**Danio rerio ftr82 (FinTRIM family, member 82)**

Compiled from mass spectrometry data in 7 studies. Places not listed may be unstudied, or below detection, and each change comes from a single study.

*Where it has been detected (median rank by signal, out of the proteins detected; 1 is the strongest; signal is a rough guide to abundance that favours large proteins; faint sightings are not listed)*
- PAC2 cells  no. 560 of 6400 (1 study)
- liver  no. 1100 of 5200 (1 study)
- atrium  no. 1200 of 5300 (1 study)
- ventricle  no. 1200 of 5000 (1 study)
- gastrointestinal tract  no. 950 of 1700 (1 study)
- larval trunk  no. 2000 of 5700 (1 study)
- larva  no. 2200 of 6000 (1 study)
- endothelial cells  no. 1300 of 2000 (1 study)

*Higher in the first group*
- day 28 (late stationary phase) vs day 4 (early exponential phase), in zebrafish PAC2 embryonic cell line cultured cells: 1.7x (n=3)